**Protein abundance in Trypanosoma cruzi CL Brener amastigotes [1-245 of 4665]**

Amastigotes are the rounded form of Trypanosoma cruzi that replicates inside the cytoplasm of mammalian host cells, and they have only a very short flagellum. Parasites of the CL Brener clone were analysed by label-free data-independent acquisition. The search included both the parasite and the human proteome so that host-cell proteins could be set aside, and only parasite proteins are reported.

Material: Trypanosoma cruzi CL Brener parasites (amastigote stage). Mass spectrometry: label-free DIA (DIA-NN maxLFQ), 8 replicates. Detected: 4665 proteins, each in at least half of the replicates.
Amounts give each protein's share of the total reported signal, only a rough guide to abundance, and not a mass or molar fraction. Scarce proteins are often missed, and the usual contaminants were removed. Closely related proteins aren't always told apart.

| rank | gene | protein name | abundance (%) | found in |
| --- | --- | --- | --- | --- |
| 1 | Tc00.1047053511369.10 | Elongation factor 1-alpha | 3.6 | 8/8 |
| 2 | Tc00.1047053506563.40 | Tubulin beta chain | 3 | 8/8 |
| 3 | Tc00.1047053508321.21 | Histone H2A | 2.9 | 8/8 |
| 4 | Tc00.1047053508209.120 | 10 kDa heat shock protein, putative | 2.8 | 8/8 |
| 5 | Tc00.1047053507941.150 | Histone H4 | 2.8 | 8/8 |
| 6 | Tc00.1047053511635.20 | Histone H2B | 2.7 | 8/8 |
| 7 | Tc00.1047053507641.290 | Chaperonin HSP60, mitochondrial | 1.9 | 8/8 |
| 8 | Tc00.1047053511211.160 | Heat shock protein 70 (HSP70), putative | 1.8 | 8/8 |
| 9 | Tc00.1047053411235.9 | Tubulin alpha chain | 1.7 | 8/8 |
| 10 | Tc00.1047053507713.30 | Heat shock protein 85, putative | 1.2 | 8/8 |
| 11 | Tc00.1047053503925.10 | Uncharacterized protein | 1.1 | 6/8 |
| 12 | Tc00.1047053506977.60 | MICOS complex subunit MIC10 | 0.9 | 8/8 |
| 13 | Tc00.1047053507601.150 | Histone H4 | 0.67 | 8/8 |
| 14 | Tc00.1047053504105.140 | phosphopyruvate hydratase | 0.62 | 8/8 |
| 15 | Tc00.1047053506585.40 | Glucose-regulated protein 78, putative | 0.62 | 8/8 |
| 16 | Tc00.1047053506943.50 | Glyceraldehyde-3-phosphate dehydrogenase | 0.61 | 8/8 |
| 17 | Tc00.1047053507029.30 | Heat shock 70 kDa protein, mitochondrial, putative | 0.58 | 8/8 |
| 18 | Tc00.1047053507259.10 | thioredoxin-dependent peroxiredoxin | 0.57 | 8/8 |
| 19 | Tc00.1047053508413.68 | Kinetoplastid membrane protein KMP-11 | 0.52 | 8/8 |
| 20 | Tc00.1047053506201.39 | 25 kDa translation elongation factor 1-beta, putative | 0.5 | 8/8 |
| 21 | Tc00.1047053507447.19 | Microtubule-associated protein, putative | 0.49 | 8/8 |
| 22 | Tc00.1047053510101.140 | Pyruvate, phosphate dikinase | 0.48 | 8/8 |
| 23 | Tc00.1047053508577.70 | PH domain-containing protein | 0.45 | 8/8 |
| 24 | Tc00.1047053506925.300 | Peptidyl-prolyl cis-trans isomerase | 0.42 | 8/8 |
| 25 | Tc00.1047053511211.170 | Heat shock protein 70 (HSP70), putative | 0.42 | 8/8 |
| 26 | Tc00.1047053506211.160 | ADP/ATP translocase | 0.41 | 8/8 |
| 27 | Tc00.1047053510963.90 | Elongation factor 2, putative | 0.4 | 8/8 |
| 28 | Tc00.1047053507883.109 | Malate dehydrogenase | 0.38 | 8/8 |
| 29 | Tc00.1047053511573.58 | Nucleolar protein 56 | 0.37 | 8/8 |
| 30 | Tc00.1047053506925.120 | Eukaryotic translation initiation factor 5A | 0.36 | 8/8 |
| 31 | Tc00.1047053510099.120 | D-isomer specific 2-hydroxyacid dehydrogenase-protein, putative | 0.36 | 8/8 |
| 32 | Tc00.1047053508111.30 | Glutamate dehydrogenase | 0.35 | 8/8 |
| 33 | Tc00.1047053504163.30 | Small ribosomal subunit protein uS4 | 0.32 | 8/8 |
| 34 | Tc00.1047053508693.50 | Amidinotransferase | 0.31 | 8/8 |
| 35 | Tc00.1047053506435.450 | Nucleotide exchange factor Fes1 domain-containing protein | 0.3 | 8/8 |
| 36 | Tc00.1047053510163.20 | Elongation factor 1-gamma (EF-1-gamma), putative | 0.3 | 8/8 |
| 37 | Tc00.1047053504103.50 | t-SNARE coiled-coil homology domain-containing protein | 0.3 | 8/8 |
| 38 | Tc00.1047053507669.139 | Uncharacterized protein | 0.29 | 5/8 |
| 39 | Tc00.1047053510029.70 | 40S ribosomal protein S13, putative | 0.29 | 8/8 |
| 40 | Tc00.1047053506337.180 | TPR-repeat protein | 0.29 | 8/8 |
| 41 | Tc00.1047053510247.10 | R27-2 protein, putative | 0.27 | 8/8 |
| 42 | Tc00.1047053511367.360 | Elongation factor 1-alpha | 0.27 | 8/8 |
| 43 | Tc00.1047053511229.50 | Adenosylhomocysteinase | 0.27 | 8/8 |
| 44 | Tc00.1047053511585.190 | Probable eukaryotic initiation factor 4A | 0.27 | 8/8 |
| 45 | Tc00.1047053503539.30 | GTP-binding nuclear protein | 0.27 | 8/8 |
| 46 | Tc00.1047053505931.50 | Histone H3, putative | 0.26 | 8/8 |
| 47 | Tc00.1047053507153.30 | Dispersed gene family protein 1 (DGF-1), putative | 0.26 | 8/8 |
| 48 | Tc00.1047053507993.70 | Uncharacterized protein | 0.25 | 8/8 |
| 49 | Tc00.1047053506989.190 | Lipophosphoglycan biosynthetic protein, putative | 0.25 | 8/8 |
| 50 | Tc00.1047053509499.14 | thioredoxin-dependent peroxiredoxin | 0.24 | 8/8 |
| 51 | Tc00.1047053505183.30 | Malic enzyme | 0.24 | 8/8 |
| 52 | Tc00.1047053507513.60 | 40S ribosomal protein S16, putative | 0.24 | 8/8 |
| 53 | Tc00.1047053509997.30 | Tryparedoxin, putative | 0.24 | 8/8 |
| 54 | Tc00.1047053509551.70 | CS domain-containing protein | 0.24 | 8/8 |
| 55 | Tc00.1047053506679.100 | 40S ribosomal protein S18, putative | 0.23 | 8/8 |
| 56 | Tc00.1047053507673.20 | 60S ribosomal protein L13a, putative | 0.23 | 8/8 |
| 57 | Tc00.1047053508719.30 | Uncharacterized protein | 0.23 | 8/8 |
| 58 | Tc00.1047053505985.9 | Calpain cysteine peptidase, putative | 0.23 | 8/8 |
| 59 | Tc00.1047053509011.40 | Calreticulin | 0.22 | 8/8 |
| 60 | Tc00.1047053509671.80 | 60S ribosomal protein L5, putative | 0.22 | 8/8 |
| 61 | Tc00.1047053503635.59 | Small ribosomal subunit protein eS1A | 0.21 | 8/8 |
| 62 | Tc00.1047053506983.39 | Calpain-like cysteine peptidase, putative | 0.21 | 8/8 |
| 63 | Tc00.1047053507015.10 | Retrotransposon hot spot (RHS) protein, putative | 0.21 | 8/8 |
| 64 | Tc00.1047053509767.170 | Short-chain dehydrogenase | 0.21 | 8/8 |
| 65 | Tc00.1047053508461.490 | 60S ribosomal protein L23, putative | 0.21 | 8/8 |
| 66 | Tc00.1047053508413.44 | 60S ribosomal protein L12, putative | 0.2 | 8/8 |
| 67 | Tc00.1047053508707.200 | Nucleoside diphosphate kinase | 0.2 | 8/8 |
| 68 | Tc00.1047053508851.180 | 14-3-3 protein, putative | 0.2 | 8/8 |
| 69 | Tc00.1047053511903.40 | Hydroxymethylglutaryl-coenzyme A synthase N-terminal domain-containing protein | 0.2 | 8/8 |
| 70 | Tc00.1047053504153.310 | Heat shock protein, putative | 0.19 | 8/8 |
| 71 | Tc00.1047053507251.20 | Ribosomal protein L21E (60S), putative | 0.19 | 8/8 |
| 72 | Tc00.1047053504105.94 | 40S ribosomal protein S25 | 0.19 | 8/8 |
| 73 | Tc00.1047053510425.19 | Small ribosomal subunit protein uS2 | 0.18 | 8/8 |
| 74 | Tc00.1047053506135.9 | Heat shock 70 kDa protein, putative | 0.18 | 8/8 |
| 75 | Tc00.1047053507891.29 | Flagellar calcium-binding protein, putative | 0.18 | 8/8 |
| 76 | Tc00.1047053509695.170 | 60S ribosomal protein L9, putative | 0.18 | 8/8 |
| 77 | Tc00.1047053509683.117 | 40S ribosomal protein S4 | 0.18 | 8/8 |
| 78 | Tc00.1047053510241.50 | 60S ribosomal protein L10, putative | 0.18 | 8/8 |
| 79 | Tc00.1047053409117.20 | 40S ribosomal protein S14, putative | 0.18 | 8/8 |
| 80 | Tc00.1047053510749.74 | SET domain-containing protein | 0.17 | 8/8 |
| 81 | Tc00.1047053511293.69 | malate dehydrogenase | 0.17 | 8/8 |
| 82 | Tc00.1047053506959.30 | Probable eukaryotic initiation factor 4A | 0.17 | 8/8 |
| 83 | Tc00.1047053508319.40 | RNA helicase | 0.17 | 8/8 |
| 84 | Tc00.1047053510395.10 | ATP synthase, alpha chain, mitochondrial, putative | 0.16 | 8/8 |
| 85 | Tc00.1047053511627.110 | Heat shock protein DnaJ, putative | 0.16 | 8/8 |
| 86 | Tc00.1047053508209.140 | protein disulfide-isomerase | 0.16 | 8/8 |
| 87 | Tc00.1047053510571.30 | Actin, putative | 0.16 | 8/8 |
| 88 | Tc00.1047053506593.30 | 40S ribosomal protein S7 | 0.15 | 8/8 |
| 89 | Tc00.1047053508153.280 | 60S ribosomal protein L13 | 0.15 | 8/8 |
| 90 | Tc00.1047053510669.20 | Gim5A protein, putative | 0.15 | 8/8 |
| 91 | Tc00.1047053504121.30 | 60S ribosomal protein L4, putative | 0.15 | 8/8 |
| 92 | Tc00.1047053510877.40 | DNA/RNA-binding protein Alba-like domain-containing protein | 0.15 | 8/8 |
| 93 | Tc00.1047053508461.140 | Polyadenylate-binding protein | 0.15 | 8/8 |
| 94 | Tc00.1047053507681.20 | Succinate--CoA ligase [ADP-forming] subunit beta, mitochondrial | 0.15 | 8/8 |
| 95 | Tc00.1047053507831.60 | Heat shock protein, putative | 0.14 | 8/8 |
| 96 | Tc00.1047053509233.180 | ATP synthase subunit beta | 0.14 | 8/8 |
| 97 | Tc00.1047053506297.330 | 40S ribosomal protein S15a, putative | 0.14 | 8/8 |
| 98 | Tc00.1047053504021.109 | 40S ribosomal protein S3 | 0.14 | 8/8 |
| 99 | Tc00.1047053511291.40 | Protein kinase, putative | 0.14 | 8/8 |
| 100 | Tc00.1047053511167.90 | 14-3-3 protein, putative | 0.14 | 8/8 |
| 101 | Tc00.1047053506861.30 | 40S ribosomal protein L14, putative | 0.14 | 8/8 |
| 102 | Tc00.1047053511727.290 | RNA-binding protein, putative | 0.14 | 8/8 |
| 103 | Tc00.1047053506963.10 | Ribosomal protein | 0.14 | 8/8 |
| 104 | Tc00.1047053506957.90 | 60S ribosomal protein L18a | 0.14 | 8/8 |
| 105 | Tc00.1047053507519.110 | 60S ribosomal protein L7, putative | 0.14 | 8/8 |
| 106 | Tc00.1047053506241.170 | 40S ribosomal protein S6 | 0.13 | 8/8 |
| 107 | Tc00.1047053508959.4 | Cytochrome c, putative | 0.13 | 8/8 |
| 108 | Tc00.1047053511367.220 | NTF2 domain-containing protein | 0.13 | 8/8 |
| 109 | Tc00.1047053511051.70 | Aminopeptidase | 0.13 | 8/8 |
| 110 | Tc00.1047053506885.70 | Polyadenylate-binding protein | 0.13 | 8/8 |
| 111 | Tc00.1047053510301.20 | Fructose-bisphosphate aldolase | 0.13 | 8/8 |
| 112 | Tc00.1047053504153.280 | Uncharacterized protein | 0.13 | 8/8 |
| 113 | Tc00.1047053511715.10 | Superoxide dismutase | 0.13 | 8/8 |
| 114 | Tc00.1047053509203.40 | Glycosomal membrane protein, putative | 0.13 | 8/8 |
| 115 | Tc00.1047053507611.370 | Protein disulfide-isomerase | 0.13 | 8/8 |
| 116 | Tc00.1047053503833.40 | Small ribosomal subunit protein uS5 | 0.13 | 8/8 |
| 117 | Tc00.1047053503611.20 | Ribosomal protein L24, putative | 0.13 | 8/8 |
| 118 | Tc00.1047053504013.100 | Ribosomal protein S19, putative | 0.13 | 8/8 |
| 119 | Tc00.1047053508741.229 | Mitochondrial outer membrane protein porin | 0.12 | 8/8 |
| 120 | Tc00.1047053507837.50 | 40S ribosomal protein S11, putative | 0.12 | 8/8 |
| 121 | Tc00.1047053508857.50 | Nuclear migration protein nudC | 0.12 | 8/8 |
| 122 | Tc00.1047053511419.40 | Phosphoglycerate kinase | 0.12 | 8/8 |
| 123 | Tc00.1047053507609.60 | Inositol-3-phosphate synthase | 0.12 | 8/8 |
| 124 | Tc00.1047053508827.70 | 40S ribosomal protein S17, putative | 0.12 | 8/8 |
| 125 | Tc00.1047053508299.60 | 60S ribosomal protein L2, putative | 0.12 | 8/8 |
| 126 | Tc00.1047053511211.120 | Activated protein kinase C receptor homolog | 0.12 | 8/8 |
| 127 | Tc00.1047053506367.30 | acireductone dioxygenase (Fe(2+)-requiring) | 0.12 | 8/8 |
| 128 | Tc00.1047053506559.470 | Ribosomal protein L35A, putative | 0.12 | 8/8 |
| 129 | Tc00.1047053511323.40 | Histone H2A | 0.11 | 8/8 |
| 130 | Tc00.1047053510143.24 | Hsc70-interacting protein (Hip), putative | 0.11 | 8/8 |
| 131 | Tc00.1047053509001.40 | Calpain-like cysteine peptidase, putative | 0.11 | 8/8 |
| 132 | Tc00.1047053506401.320 | 60S ribosomal protein L7a | 0.11 | 8/8 |
| 133 | Tc00.1047053509215.40 | Peptidyl-prolyl cis-trans isomerase | 0.11 | 8/8 |
| 134 | Tc00.1047053504001.10 | DNA/RNA-binding protein Alba-like domain-containing protein | 0.11 | 8/8 |
| 135 | Tc00.1047053508737.80 | Mannosyltransferase-like protein, putative | 0.11 | 8/8 |
| 136 | Tc00.1047053503833.50 | Uncharacterized protein | 0.11 | 8/8 |
| 137 | Tc00.1047053508719.40 | Kinetoplast DNA-associated protein, putative | 0.11 | 8/8 |
| 138 | Tc00.1047053510091.80 | Pyruvate dehydrogenase E1 component subunit beta | 0.11 | 8/8 |
| 139 | Tc00.1047053511025.70 | T-complex protein 1 subunit alpha | 0.1 | 8/8 |
| 140 | Tc00.1047053506129.30 | Trans-sialidase, putative | 0.1 | 8/8 |
| 141 | Tc00.1047053511903.110 | 40S ribosomal protein S8 | 0.1 | 8/8 |
| 142 | Tc00.1047053506963.20 | 60S ribosomal protein L34, putative | 0.1 | 8/8 |
| 143 | Tc00.1047053508719.70 | Flagellum targeting protein kharon1 | 0.1 | 8/8 |
| 144 | Tc00.1047053511729.60 | MORN repeat-containing protein 1 | 0.1 | 8/8 |
| 145 | Tc00.1047053504181.20 | 40S ribosomal protein S23, putative | 0.1 | 8/8 |
| 146 | Tc00.1047053508479.340 | Succinate--CoA ligase [ADP-forming] subunit alpha, mitochondrial | 0.1 | 8/8 |
| 147 | Tc00.1047053507105.50 | Uncharacterized protein | 0.1 | 8/8 |
| 148 | Tc00.1047053511239.110 | Thioredoxin domain-containing protein | 0.1 | 8/8 |
| 149 | Tc00.1047053509197.39 | Cation transporter, putative | 0.1 | 8/8 |
| 150 | Tc00.1047053457251.10 | 3-oxo-5-alpha-steroid 4-dehydrogenase, putative | 0.099 | 8/8 |
| 151 | Tc00.1047053508707.310 | Uncharacterized protein | 0.096 | 8/8 |
| 152 | Tc00.1047053507107.40 | Enoyl-CoA delta isomerase 1, mitochondrial | 0.096 | 8/8 |
| 153 | Tc00.1047053509631.140 | Flagellar attachment zone protein 1 | 0.096 | 8/8 |
| 154 | Tc00.1047053511815.170 | Uncharacterized protein | 0.096 | 8/8 |
| 155 | Tc00.1047053504431.64 | High mobility group protein, putative | 0.095 | 8/8 |
| 156 | Tc00.1047053508647.280 | Malic enzyme | 0.095 | 8/8 |
| 157 | Tc00.1047053511181.50 | Mitochondrial processing peptidase, beta subunit, putative | 0.094 | 8/8 |
| 158 | Tc00.1047053506755.260 | Mitochondrial RNA-binding protein 2, putative | 0.094 | 8/8 |
| 159 | Tc00.1047053507547.90 | phosphoenolpyruvate carboxykinase (ATP) | 0.093 | 8/8 |
| 160 | Tc00.1047053508323.100 | I/6 autoantigen, putative | 0.091 | 8/8 |
| 161 | Tc00.1047053508357.90 | CCT-beta | 0.091 | 8/8 |
| 162 | Tc00.1047053510767.20 | 60S ribosomal protein l36, putative | 0.091 | 8/8 |
| 163 | Tc00.1047053509551.30 | Mitochondrial phosphate transporter, putative | 0.09 | 8/8 |
| 164 | Tc00.1047053511545.20 | Ribosomal protein L27, putative | 0.089 | 8/8 |
| 165 | Tc00.1047053509733.170 | Transitional endoplasmic reticulum ATPase, putative | 0.089 | 8/8 |
| 166 | Tc00.1047053506411.10 | Thimet oligopeptidase, putative | 0.089 | 8/8 |
| 167 | Tc00.1047053503483.9 | Retrotransposon hot spot (RHS) protein, putative | 0.088 | 8/8 |
| 168 | Tc00.1047053511277.290 | Aconitate hydratase | 0.086 | 8/8 |
| 169 | Tc00.1047053509695.200 | T-complex protein 1 subunit delta | 0.086 | 8/8 |
| 170 | Tc00.1047053507649.80 | Nucleolar RNA-binding protein, putative | 0.086 | 8/8 |
| 171 | Tc00.1047053504001.20 | DNA/RNA-binding protein Alba-like domain-containing protein | 0.085 | 8/8 |
| 172 | Tc00.1047053506213.120 | Probable eukaryotic initiation factor 4A | 0.085 | 8/8 |
| 173 | Tc00.1047053508197.10 | Large ribosomal subunit protein uL5 | 0.084 | 8/8 |
| 174 | Tc00.1047053506605.120 | Thioredoxin domain-containing protein | 0.084 | 8/8 |
| 175 | Tc00.1047053506635.130 | P25-alpha | 0.084 | 8/8 |
| 176 | Tc00.1047053510121.20 | Phosphotransferase | 0.084 | 8/8 |
| 177 | Tc00.1047053511385.30 | H(+)-exporting diphosphatase | 0.084 | 8/8 |
| 178 | Tc00.1047053510181.9 | Myo-inositol-1-phosphate synthase, putative | 0.083 | 8/8 |
| 179 | Tc00.1047053509463.30 | propanoyl-CoA C-acyltransferase | 0.083 | 8/8 |
| 180 | Tc00.1047053506275.20 | ATP-dependent protease subunit HslV | 0.082 | 8/8 |
| 181 | Tc00.1047053506207.50 | IgE-dependent histamine-releasing factor, putative | 0.081 | 8/8 |
| 182 | Tc00.1047053508355.260 | 60S acidic ribosomal protein P0 | 0.081 | 8/8 |
| 183 | Tc00.1047053511555.80 | Ribonucleoside-diphosphate reductase small chain, putative | 0.081 | 8/8 |
| 184 | Tc00.1047053503855.20 | Spermidine synthase, putative | 0.079 | 8/8 |
| 185 | Tc00.1047053504181.10 | 60S ribosomal protein L9, putative | 0.079 | 8/8 |
| 186 | Tc00.1047053507089.170 | AB hydrolase-1 domain-containing protein | 0.079 | 8/8 |
| 187 | Tc00.1047053503419.50 | RNA-binding protein RGGm, putative | 0.078 | 8/8 |
| 188 | Tc00.1047053510879.110 | Ribosomal protein L3, putative | 0.077 | 8/8 |
| 189 | Tc00.1047053509793.50 | Uncharacterized protein | 0.077 | 8/8 |
| 190 | Tc00.1047053509045.20 | Co-chaperone GrpE, putative | 0.076 | 8/8 |
| 191 | Tc00.1047053508799.240 | Aminopeptidase, putative | 0.076 | 8/8 |
| 192 | Tc00.1047053507063.90 | DNA polymerase | 0.076 | 8/8 |
| 193 | Tc00.1047053509505.10 | protein disulfide-isomerase | 0.076 | 8/8 |
| 194 | Tc00.1047053506925.319 | Isocitrate dehydrogenase [NADP] | 0.075 | 8/8 |
| 195 | Tc00.1047053506859.70 | RESC1/2 CYTH-like domain-containing protein | 0.075 | 8/8 |
| 196 | Tc00.1047053507927.60 | DJ-1/PfpI domain-containing protein | 0.075 | 8/8 |
| 197 | Tc00.1047053509777.70 | Calcium-transporting ATPase | 0.074 | 8/8 |
| 198 | Tc00.1047053510759.120 | Reiske iron-sulfur protein, putative | 0.074 | 8/8 |
| 199 | Tc00.1047053508415.50 | ADP-ribosylation factor | 0.073 | 8/8 |
| 200 | Tc00.1047053509445.39 | Glutamate dehydrogenase, putative | 0.073 | 8/8 |
| 201 | Tc00.1047053506297.190 | Pyruvate, phosphate dikinase | 0.073 | 8/8 |
| 202 | Tc00.1047053505843.10 | Glutamate dehydrogenase, putative | 0.073 | 8/8 |
| 203 | Tc00.1047053509583.10 | Chaperonin TCP20, putative | 0.072 | 8/8 |
| 204 | Tc00.1047053511737.10 | Uncharacterized protein | 0.072 | 8/8 |
| 205 | Tc00.1047053511301.110 | Inosine-5'-monophosphate dehydrogenase | 0.071 | 8/8 |
| 206 | Tc00.1047053504423.30 | Flagellar attachment zone protein 1 conserved domain-containing protein | 0.071 | 8/8 |
| 207 | Tc00.1047053506945.160 | S-adenosylmethionine synthase | 0.071 | 8/8 |
| 208 | Tc00.1047053506321.290 | Stress-induced protein sti1, putative | 0.071 | 8/8 |
| 209 | Tc00.1047053510149.80 | ABC transporter, putative | 0.071 | 8/8 |
| 210 | Tc00.1047053506777.80 | serine--tRNA ligase | 0.07 | 8/8 |
| 211 | Tc00.1047053509167.140 | RNA-binding protein 42 (RNA-binding motif protein 42) | 0.069 | 8/8 |
| 212 | Tc00.1047053510101.30 | 60S ribosomal protein L28, putative | 0.069 | 8/8 |
| 213 | Tc00.1047053511029.20 | Kinetoplast DNA-associated protein, putative | 0.069 | 8/8 |
| 214 | Tc00.1047053511711.80 | Ras-related protein rab-2a, putative | 0.069 | 8/8 |
| 215 | Tc00.1047053510761.14 | 60S ribosomal protein L26, putative | 0.069 | 8/8 |
| 216 | Tc00.1047053506441.20 | C2 domain-containing protein | 0.069 | 8/8 |
| 217 | Tc00.1047053508555.60 | Cytoskeleton-associated protein CAP5.5, putative | 0.068 | 8/8 |
| 218 | Tc00.1047053503555.30 | Trypanothione reductase | 0.068 | 8/8 |
| 219 | Tc00.1047053511353.10 | peptidylprolyl isomerase | 0.067 | 8/8 |
| 220 | Tc00.1047053507671.30 | 25 kDa translation elongation factor 1-beta | 0.067 | 8/8 |
| 221 | Tc00.1047053509053.70 | p22 protein, putative | 0.067 | 8/8 |
| 222 | Tc00.1047053506391.10 | Calmodulin | 0.066 | 8/8 |
| 223 | Tc00.1047053511807.250 | Uncharacterized protein | 0.066 | 8/8 |
| 224 | Tc00.1047053511621.50 | RNA-binding protein, putative | 0.066 | 8/8 |
| 225 | Tc00.1047053511745.20 | AAA ATPase, putative | 0.066 | 5/8 |
| 226 | pfk | ATP-dependent 6-phosphofructokinase | 0.066 | 8/8 |
| 227 | Tc00.1047053504147.200 | Proteasome regulatory ATPase subunit, putative | 0.065 | 8/8 |
| 228 | Tc00.1047053507831.70 | Pyruvate dehydrogenase E1 component subunit alpha | 0.064 | 8/8 |
| 229 | Tc00.1047053508461.500 | Large ribosomal subunit protein uL15 | 0.064 | 8/8 |
| 230 | Tc00.1047053506811.150 | RING-type domain-containing protein | 0.064 | 7/8 |
| 231 | Tc00.1047053506481.20 | Uncharacterized protein | 0.064 | 8/8 |
| 232 | Tc00.1047053506247.50 | CCT-theta | 0.063 | 8/8 |
| 233 | Tc00.1047053506625.240 | GRAM domain-containing protein | 0.063 | 8/8 |
| 234 | Tc00.1047053506167.50 | Clathrin heavy chain | 0.063 | 8/8 |
| 235 | Tc00.1047053508737.100 | ATP-dependent Clp protease subunit, heat shock protein 78, putative | 0.062 | 8/8 |
| 236 | Tc00.1047053509543.50 | DNAK protein, putative | 0.062 | 8/8 |
| 237 | Tc00.1047053510729.160 | Uncharacterized protein | 0.062 | 8/8 |
| 238 | Tc00.1047053511809.130 | 40S ribosomal protein S15, putative | 0.061 | 8/8 |
| 239 | Tc00.1047053510647.30 | Tryptophan--tRNA ligase, cytoplasmic | 0.061 | 8/8 |
| 240 | Tc00.1047053508323.60 | Centrin, putative | 0.061 | 8/8 |
| 241 | Tc00.1047053508277.120 | H/ACA ribonucleoprotein complex subunit 2 | 0.06 | 8/8 |
| 242 | Tc00.1047053511025.110 | Dihydrolipoyl dehydrogenase | 0.06 | 8/8 |
| 243 | Tc00.1047053503617.40 | ATPase alpha subunit, putative | 0.06 | 8/8 |
| 244 | Tc00.1047053508231.20 | 40S ribosomal protein S12 | 0.06 | 8/8 |
| 245 | Tc00.1047053508299.80 | threonine--tRNA ligase | 0.06 | 8/8 |

Alongside tubulins, histones and elongation factor 1-alpha, the mitochondrial chaperones HSP10 and HSP60 and the inner-membrane protein MIC10 rank high, pointing to a prominent mitochondrial protein load. A member of the large dispersed gene family DGF-1 and several proteins of unknown function also appear among the most abundant. Because amastigotes come from infected host cells, a small amount of misassigned host material cannot be fully excluded. Values are each protein's share of the total parasite protein signal, not absolute amounts.